Gossypium hirsutum LOC107948607 (cAMP-regulated phosphoprotein 19-related protein)

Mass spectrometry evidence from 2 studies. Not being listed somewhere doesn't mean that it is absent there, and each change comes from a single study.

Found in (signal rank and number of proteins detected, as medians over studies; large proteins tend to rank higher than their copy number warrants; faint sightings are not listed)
• pollen, tetrad stage | rank 800 of 4400 (1 study)
• pollen | rank 500 of 810 (1 study)
• pollen, uninucleate microspore stage | rank 1200 of 4400 (1 study)
• mature pollen | rank 1300 of 4400 (1 study)
• pollen, binucleate microspore stage | rank 1400 of 4500 (1 study)
• leaf | rank 1700 of 3000 (1 study)